== PIK3CA (Phosphatidylinositol 4,5-bisphosphate 3-kinase catalytic subunit alpha isoform), Homo sapiens ==

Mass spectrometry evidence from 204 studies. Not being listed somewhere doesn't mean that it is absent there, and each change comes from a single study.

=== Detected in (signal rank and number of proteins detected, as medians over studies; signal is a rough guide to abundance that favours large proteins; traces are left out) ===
colon cancer cells — rank 840 of 6100 (1 study)
umbilical vein endothelial cells — rank 940 of 6200 (2 studies, 170 to 1700)
dental pulp stem cells — rank 1100 of 4400 (1 study)
A375R cells — rank 1300 of 5600 (1 study)
HFFF-TERT fibroblasts (Homo sapiens with human cytomegalovirus) — rank 1600 of 5800 (1 study)
white matter — rank 1800 of 6900 (1 study)
HBEC3-KT cells — rank 1600 of 4600 (1 study)
NALM-6 cells — rank 2100 of 8100 (1 study)
adipocytes — rank 1300 of 3000 (1 study)
mesangial cells — rank 2100 of 6800 (1 study)
KM12 cells — rank 2300 of 6700 (1 study)
monocyte-derived mature dendritic cells — rank 1800 of 3900 (1 study)
fibroblasts — rank 2500 of 7300 (1 study)
pancreatic cancer cells — rank 2400 of 6300 (1 study)
fibroblasts (Homo sapiens with Murine respirovirus) — rank 2600 of 7300 (1 study)
naive T cells — rank 2300 of 5400 (1 study)
SKOV3-IP1 cells — rank 2500 of 6300 (1 study)
subcutaneous adipose tissue — rank 1500 of 2200 (1 study)
HAP1 cells — rank 3000 of 8600 (3 studies, 2700 to 5600)
iPSC-derived cortical neurons — rank 2200 of 4600 (1 study)
monocyte-derived mature dendritic cells (Homo sapiens with Human alphaherpesvirus 1) — rank 2100 of 3900 (1 study)
LM2 cells — rank 2900 of 7400 (1 study)
MCF7 and T47D cells — rank 2900 of 7400 (1 study)
iPSC-derived dopaminergic neurons — rank 3200 of 8800 (1 study)
prefrontal cortex — rank 3200 of 8500 (1 study)
D283 Med cells — rank 3400 of 9600 (1 study)
SH-SY5Y cells — rank 3200 of 8400 (5 studies, 1500 to 5500)
OCI-Ly1 cells — rank 3100 of 7900 (1 study)
mature monocyte-derived dendritic cells — rank 2200 of 3800 (1 study)
mammary epithelial and breast cancer cell lines — rank 2300 of 4300 (1 study)
liver — rank 2700 of 5900 (2 studies, 1300 to 4200)
HFFF2 cells (Homo sapiens with Human betaherpesvirus 5) — rank 2900 of 6800 (1 study)
ovarian carcinoma — rank 2400 of 4400 (1 study)
iPSC-derived neuronal cells — rank 3200 of 7600 (1 study)
cardiac organoids — rank 3000 of 6600 (1 study)
THP-1 macrophages — rank 3100 of 7100 (1 study)
fibroblasts (Homo sapiens with human cytomegalovirus) — rank 3000 of 6600 (1 study)
mature monocyte-derived dendritic cells (Homo sapiens with human herpesvirus 1) — rank 2300 of 3800 (1 study)
ovarian clear cell carcinoma cells — rank 2900 of 6100 (1 study)
THP-1 macrophages (Homo sapiens with Vaccinia virus) — rank 3200 of 7200 (1 study)
glioblastoma cells — rank 3600 of 8700 (2 studies, 3200 to 4000)
BT-20 cells — rank 3500 of 8100 (1 study)
KBM-7 cells — rank 3400 of 7500 (1 study)
HFFF2 cells — rank 3200 of 6700 (1 study)
monocyte-derived mature dendritic cells (Homo sapiens with Human alphaherpesvirus 2) — rank 2500 of 3900 (1 study)
COR-L24 cells — rank 3700 of 8500 (1 study)
OV81.2 cells — rank 3400 of 7200 (1 study)
Ewing sarcoma cells — rank 3500 of 7300 (1 study)
midbrain organoids — rank 3300 of 6300 (1 study)
cortical organoids — rank 3200 of 6100 (1 study)
LS180 cells — rank 4300 of 11000 (1 study)
dermal microvascular endothelial cells — rank 3400 of 6500 (1 study)
memory T cells — rank 3100 of 5500 (1 study)
22Rv1 cells — rank 3300 of 6200 (2 studies, 2300 to 4300)
Calu-3 cells (Homo sapiens with Severe acute respiratory syndrome coronavirus 2) — rank 3600 of 7400 (1 study)
AMO-1 cells — rank 3100 of 5300 (1 study)
RC-K8 cells — rank 3800 of 7800 (1 study)
luminal progenitor cells — rank 3300 of 5800 (1 study)
MM.1S cells — rank 3600 of 6800 (2 studies, 3100 to 4000)
T-ALL cells — rank 3700 of 7500 (1 study)
PC-3 cells — rank 4100 of 9000 (1 study)
HT-1080 cells — rank 4000 of 8500 (2 studies, 3200 to 4800)
Ramos cells — rank 3600 of 6700 (2 studies, 3400 to 3900)
HCT116 cells — rank 4100 of 8700 (4 studies, 3200 to 4600)
HFFF-TERT fibroblasts (Homo sapiens with Human betaherpesvirus 5) — rank 3700 of 7000 (2 studies, 2700 to 4800)
SUM159PT cells — rank 3300 of 5600 (1 study)
iPSC-derived neural cells — rank 4100 of 8300 (1 study)
SK-N-BE(2) cells (Homo sapiens with Human alphaherpesvirus 3) — rank 3400 of 5600 (1 study)
iPSC-derived astrocytes (Homo sapiens with JC polyomavirus) — rank 3900 of 7600 (1 study)
prostate cancer organoids — rank 3800 of 7100 (1 study)
A375 cells — rank 3800 of 6900 (4 studies, 1200 to 5300)
cultured breast cell line — rank 3800 of 6900 (1 study)
Ishikawa cells — rank 3800 of 6800 (1 study)
bone marrow mesenchymal stem cells — rank 3800 of 7100 (1 study)
melanoma — rank 4000 of 7400 (2 studies, 3000 to 4900)
HFFF-TERT fibroblasts — rank 3800 of 6900 (2 studies, 3500 to 4100)
cultured adipocytes — rank 3600 of 6000 (1 study)
K562 cells — rank 4200 of 8100 (3 studies, 3100 to 4900)
U2OS cells — rank 4100 of 7700 (4 studies, 3900 to 5500)
MDA-MB-231 cells — rank 4100 of 7700 (7 studies, 2900 to 5300)
TEX cells — rank 3800 of 6800 (1 study)
induced neurons — rank 4100 of 7800 (2 studies, 3700 to 4500)
HFFF-TERT fibroblasts (Homo sapiens with Vaccinia virus) — rank 3900 of 6900 (2 studies, 3700 to 4100)
MRC-5 cells — rank 3600 of 5900 (1 study)
osteosarcoma cells — rank 4000 of 7100 (1 study)
mesenchymal stem cells — rank 4000 of 6900 (2 studies, 3500 to 4400)
lymphoma cell lines — rank 4500 of 9100 (1 study)
ARPE-19 cells — rank 4400 of 8300 (1 study)
TIG-3 cells — rank 3900 of 6700 (1 study)
ovarian tumor — rank 4400 of 8100 (2 studies, 2800 to 6000)
SEM cells — rank 4400 of 8100 (1 study)
osteoblasts — rank 4100 of 7100 (1 study)
differentiated neural progenitor cells — rank 3800 of 5900 (1 study)
HT-29 cells — rank 4700 of 9100 (3 studies, 3200 to 6000)
HUVEC-CS cells — rank 3800 of 5900 (1 study)
MRC-5 cells (Homo sapiens with Simian adenovirus Y25 with Severe acute respiratory syndrome coronavirus 2) — rank 3800 of 5900 (1 study)
SK-MEL-28 cells — rank 5100 of 11000 (1 study)
lung endothelial cells — rank 4600 of 8500 (1 study)
medulloblastoma — rank 4500 of 8200 (1 study)
T47D cells — rank 3900 of 6200 (2 studies, 3200 to 4600)
HaCaT cells (Homo sapiens with Human alphaherpesvirus 1) — rank 4100 of 6600 (1 study)
microglia — rank 4200 of 7200 (1 study)
MEG-01 cells — rank 4300 of 7300 (2 studies, 4000 to 4600)
temporal cortex — rank 3700 of 5300 (1 study)
medulloblastoma tumor — rank 4600 of 8300 (1 study)
brain — rank 4000 of 6300 (1 study)
NCI-H1568 cells — rank 4300 of 7200 (1 study)
urothelial cells (Homo sapiens with BK polyomavirus) — rank 4400 of 7500 (1 study)
OVCAR-8 cells — rank 4100 of 6600 (1 study)
placenta barrier model — rank 4200 of 7000 (1 study)
giant cell tumor of bone cells — rank 4300 of 7000 (1 study)
Flp-In 293 cells — rank 4400 of 7700 (1 study)
NCI-H660 cells — rank 4900 of 9500 (1 study)
myocardium — rank 4000 of 6000 (1 study)
1321N1 cells — rank 5300 of 11000 (1 study)
NCI-H929 cells — rank 4700 of 8500 (1 study)
colorectal tumor — rank 5200 of 10000 (1 study)
SK-MEL-2 cells — rank 4600 of 8000 (1 study)
kidney endothelial cells — rank 4800 of 8500 (1 study)
MDA-MB-231-LM2 cells — rank 3900 of 5600 (1 study)
Jurkat cells — rank 4500 of 7500 (9 studies, middle half 3300 to 4800)
blood outgrowth endothelial cells — rank 4800 of 8300 (1 study)
lentoid bodies — rank 4900 of 8700 (1 study)
U937 cells — rank 4500 of 7300 (1 study)
HCCLM3 cells — rank 4000 of 5800 (1 study)
skin fibroblasts — rank 4500 of 7300 (2 studies, 3100 to 5900)
liver endothelial cells — rank 4800 of 8400 (1 study)
hTERT RPE-1 cells — rank 4400 of 7100 (1 study)
GAMG cells — rank 4400 of 7000 (2 studies, 3700 to 5100)
aortic endothelial cells — rank 4900 of 8600 (1 study)
articular chondrocytes — rank 4500 of 7200 (1 study)
HaCaT cells — rank 4800 of 8100 (2 studies, 4000 to 5500)
iPSC-derived cardiomyocytes — rank 4900 of 8500 (2 studies, 3200 to 6700)
K029A cells — rank 4300 of 6600 (1 study)
urothelial cells — rank 4600 of 7500 (1 study)
renal proximal tubular epithelial cells (Homo sapiens with BK polyomavirus) — rank 4700 of 7500 (1 study)
cardiac endothelial cells — rank 4900 of 8400 (1 study)
brain endothelial cells — rank 5000 of 8500 (1 study)
iPSC-derived endothelial cells — rank 4400 of 6700 (1 study)
kidney tubular epithelial cells — rank 5200 of 9200 (1 study)
HEK293 cells — rank 5000 of 8600 (8 studies, middle half 3800 to 5700)
JJN-3 cells — rank 5000 of 8400 (1 study)
MCF7 cells — rank 4600 of 7100 (4 studies, 2200 to 5400)
U-87 MG cells — rank 4700 of 7400 (1 study)
A431 cells — rank 4900 of 7900 (1 study)
dermal fibroblasts — rank 4400 of 6400 (3 studies, 2400 to 4800)
SK-N-BE(2) cells — rank 4500 of 6600 (2 studies, 3700 to 5200)
1BR3-hTERT cells — rank 4700 of 7400 (1 study)
endothelial colony forming cells — rank 5000 of 8300 (1 study)
MFM223 and MDA-MB-231 cells — rank 4600 of 6900 (1 study)
cultured cancer cells — rank 5100 of 8300 (1 study)
SK-MEL-147 cells — rank 5000 of 8000 (1 study)
NB1 cells — rank 5100 of 8300 (2 studies, 4200 to 6000)
BT-549 cells — rank 4700 of 7000 (1 study)
RKO cells — rank 4700 of 7100 (4 studies, 3400 to 5000)
MEL202 R625G-DEG cells — rank 5000 of 7900 (1 study)
Huh7 cells — rank 5700 of 10000 (2 studies, 5100 to 6400)
MCF10A cells — rank 4800 of 7200 (3 studies, 3700 to 5200)
PANC-1 cells — rank 5000 of 7800 (3 studies, 2400 to 5500)
foreskin fibroblasts — rank 5400 of 9000 (1 study)
cholangiocytes — rank 4900 of 7500 (1 study)
WM239A cells — rank 4800 of 7100 (1 study)
HUVEC — rank 5200 of 8500 (3 studies, 4400 to 5800)
embryoid bodies — rank 5400 of 8900 (1 study)
HepG2 cells — rank 5400 of 8900 (2 studies, 4200 to 6600)
OVCAR-3 cells — rank 5400 of 8700 (2 studies, 4600 to 6200)
liver sinusoidal endothelial cells — rank 4800 of 6800 (1 study)
renal proximal tubular epithelial cells — rank 5100 of 7500 (1 study)
LNCaP cells — rank 5600 of 8800 (1 study)
MDA-MB-468 cells — rank 6200 of 11000 (1 study)
NCI-H1975 cells — rank 5300 of 7900 (1 study)
A549 cells — rank 5400 of 8000 (2 studies, 5300 to 5500)
HMy2.C1R cells — rank 5300 of 7700 (1 study)
LPS141 cells — rank 5500 of 8200 (1 study)
SNU-C5 cells — rank 5500 of 8000 (1 study)
SW480 cells — rank 5800 of 8800 (2 studies)
SNU-C5 cells (Homo sapiens with Escherichia coli) — rank 6000 of 9100 (1 study)
embryonic stem cells — rank 6000 of 8900 (1 study)
Merkel cell carcinoma xenograft tumor (Homo sapiens with Mus musculus) — rank 6600 of 11000 (1 study)
PSN1 cells — rank 6100 of 8900 (1 study)
prostate cancer cells — rank 6600 of 9600 (1 study)

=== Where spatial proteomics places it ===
cytosol — NCI-H727 cells

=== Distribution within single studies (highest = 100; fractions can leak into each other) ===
T47D cells 100, MDA-MB-157 cells 79, BT-20 cells 77, HCC38 cells 70, down to CAL-51 cells 51
foreskin fibroblasts 100, embryoid bodies 63, embryonic stem cells 38
COR-L24 cells 100, KYSE-270 cells 21, TT cells 11, SU.86.86 cells 9
Jurkat cells 100, GAMG cells 50, MCF7 cells 46, U2OS cells 46, down to A549 cells 6

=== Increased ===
term vs second trimester gestation, in extracellular vesicles isolated from human amniotic fluid: 2.3× (n=6)
cortical organoids (IDMA medium) vs undifferentiated iPSCs, in 10-week cortical organoids differentiated from human induced pluripotent stem cells vs human induced pluripotent stem cells (UCLiOO017-A-1 line): quantified only in IDMA organoid (n=3)
cortical organoids (BrainPhys medium) vs undifferentiated iPSCs, in 10-week cortical organoids differentiated from human induced pluripotent stem cells vs human induced pluripotent stem cells (UCLiOO017-A-1 line): quantified only in BrainPhys organoid (n=3)
rosiglitazone vs solvent control, in adipocytes differentiated in culture from stromal vascular fraction cells of human subcutaneous adipose tissue: 1.6× (n=7)
embryoid bodies vs iPSCs, in embryoid bodies differentiated from human hi12 iPSCs vs human hi12 induced pluripotent stem cells: 1.4× (n=3)
embryoid body differentiation vs undifferentiated stem cells, in embryoid bodies differentiated from human HS980 embryonic stem cells vs human HS980 embryonic stem cells: 1.4× (n=3)
gefitinib-resistant HCC827/GR vs parental HCC827, in human HCC827 lung adenocarcinoma cells: 1.6× (n=3)
Ngn2-induced neurons (18 days) vs hiPSCs, in human hiPSC-derived Ngn2-induced neurons vs human hiPSCs: 13× (n=2)
day 4 vs day 0 of neuronal differentiation, in H9 human embryonic stem cells differentiating into induced neurons by NGN2 induction: 1.3× (n=2)
day 6 vs day 0 of neuronal differentiation, in H9 human embryonic stem cells differentiating into induced neurons by NGN2 induction: 1.6× (n=2)
day 8 vs day 0 of neuronal differentiation, in H9 human embryonic stem cells differentiating into induced neurons by NGN2 induction: 2× (n=2)
day 10 vs day 0 of neuronal differentiation, in H9 human embryonic stem cells differentiating into induced neurons by NGN2 induction: 2.2× (n=2)
day 12 vs day 0 of neuronal differentiation, in H9 human embryonic stem cells differentiating into induced neurons by NGN2 induction: 2.3× (n=2)
day 7 of neuronal induction vs undifferentiated iPSCs, in human iPSC-derived cells carrying doxycycline-inducible NGN2, cultured feeder-free: 3.2× (n=3)
day 14 of neuronal induction vs undifferentiated iPSCs, in human iPSC-derived cells carrying doxycycline-inducible NGN2, cultured feeder-free: 3.8× (n=3)
iPSC-derived endothelial cells (day 21) vs undifferentiated iPSCs, in human iPSC-derived endothelial cells vs human induced pluripotent stem cells: 3.4× (n=3)
day 17 of differentiation vs day 0, in human induced pluripotent stem cells differentiated into keratinocytes in culture: 2.6× (n=5)
day 3 of neuronal differentiation vs undifferentiated iPSCs, in human KOLF2.1J iPSCs differentiated into neurons in culture: 2.1× (n=5)
day 7 of neuronal differentiation vs undifferentiated iPSCs, in human KOLF2.1J iPSCs differentiated into neurons in culture: 3.1× (n=5)
day 10 of neuronal differentiation vs undifferentiated iPSCs, in human KOLF2.1J iPSCs differentiated into neurons in culture: 5.2× (n=5)
day 14 of neuronal differentiation vs undifferentiated iPSCs, in human KOLF2.1J iPSCs differentiated into neurons in culture: 6.7× (n=5); this study has 2 more such comparisons
DOT1L inhibitor plus EZH2 inhibitor vs DMSO, in human OCI-Ly18 diffuse large B cell lymphoma cells: 1.7× (n=4)
rosiglitazone vs DMSO (4 days), in in vitro differentiated human SGBS adipocytes: 1.8× (n=4)
10 µM TBBPA vs DMSO (4 days), in in vitro differentiated human SGBS adipocytes: 1.7× (n=4)
10 µM TBBPS vs DMSO (4 days), in in vitro differentiated human SGBS adipocytes: 1.6× (n=4)
10 µM TCBPA vs DMSO (4 days), in in vitro differentiated human SGBS adipocytes: 1.6× (n=4); this study has 3 more such comparisons

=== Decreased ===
CR-1-31-B (10 nM, 36 h) vs DMSO, in human A375 melanoma cells: 1.5× (n=4)
EBV infection (4 days) vs uninfected, in primary B cells isolated from human peripheral blood and cultured: 1.3× (n=3)
EBV infection (7 days) vs uninfected, in primary B cells isolated from human peripheral blood and cultured: 1.4× (n=3)
c9+FTLD-TDP vs healthy control, in brain tissue from human donors: 1.7× (n=10)
DMAG-17 (3 days) vs untreated, in proliferative early-passage human IMR90 lung fibroblasts: 1.6× (n=3)
iPSC 201B7 vs parental dermal fibroblasts, in human induced pluripotent stem cells 201B7 vs human dermal fibroblasts HDF1388 in culture: 2.9× (n=3)
hepatocellular carcinoma tumor vs adjacent non-tumor tissue, in liver tissue from patients with hepatocellular carcinoma: 1.7× (n=124)
lymphocyte-rich hepatocellular carcinoma vs adjacent normal tissue, in formalin-fixed paraffin-embedded liver tissue from patients with hepatocellular carcinoma: 2.1× (n=13)
LNCaP prostate cancer cells vs benign RWPE-1 cells, both in MEM, in human LNCaP prostate cancer cells vs human RWPE-1 benign prostate epithelial cells: 2.4× (n=3)
100 nM crenolanib vs DMSO control, in extracellular vesicles secreted by human MOLM-14 acute myeloid leukemia cells: 2× (n=3)
10 nM crenolanib plus 50 nM HPI-1 vs DMSO control, in extracellular vesicles secreted by human MOLM-14 acute myeloid leukemia cells: 1.9× (n=3)
500 nM brequinar (7 days) vs DMSO, in human PaTu-8902 pancreatic cancer cells: 1.7× (n=3)
5 uM brequinar (7 days) vs DMSO, in human PaTu-8902 pancreatic cancer cells: 1.6× (n=3)
MZ1-resistant vs parental, in human SUM159 breast cancer cells: 1.6× (n=4)
temozolomide for 6 days vs untreated, in human U251 glioblastoma cells under continuous temozolomide treatment: 2.9× (n=5)
temozolomide for 10 days vs untreated, in human U251 glioblastoma cells under continuous temozolomide treatment: 1.9× (n=5)
reconditioning with whole blood vs decellularized, in tissue-engineered human veins: 1.4× (n=15)

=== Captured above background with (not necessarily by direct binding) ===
anti-p110alpha pull-down vs IgG control, in immunoprecipitates from human EFE184 endometrial cancer cells: quantified only in p110alpha IP (n=3)
EPHB6-BirA*-FLAG pull-down vs YFP-BirA*-FLAG control, in streptavidin pull-downs from human Flp-In T-REx HEK293 cells expressing BirA* fusion proteins, treated with tetracycline and biotin: quantified only in EPHB6 bait (n=3)
EPHA2-BirA*-FLAG BioID vs YFP-BirA*-FLAG control, in streptavidin pull-downs from human HEK293 T-REx cells expressing BirA*-FLAG fusions, induced with tetracycline and treated with biotin: quantified only in EPHA2 BioID (n=3)

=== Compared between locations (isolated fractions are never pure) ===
nucleus vs cytosol, resting cells, in Homo sapiens CD4+ T cells: 5.4× lower (n=3)
membrane/organelle fraction vs cytosol, resting cells, in Homo sapiens CD4+ T cells: 3.1× lower (n=3)
foreskin fibroblasts vs HS980 embryonic stem cells, in Homo sapiens: 2.3× higher (n=3)
100,000 g pellet vs 10,000 g pellet, in extracellular vesicles from conditioned medium of human Jurkat cells: 2.2× higher (n=3)

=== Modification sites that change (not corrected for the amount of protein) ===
Y317 tyrosine phosphorylation (P42336): CSK inhibitor (120 min) vs DMSO, in human HBL1 B-cell lymphoma cells: 1.7× lower (n=3)
Y508 phosphorylation (P42336): 10% serum (10 min) vs untreated, in human cardiac myocytes (HCM) in culture: 12× higher (n=4)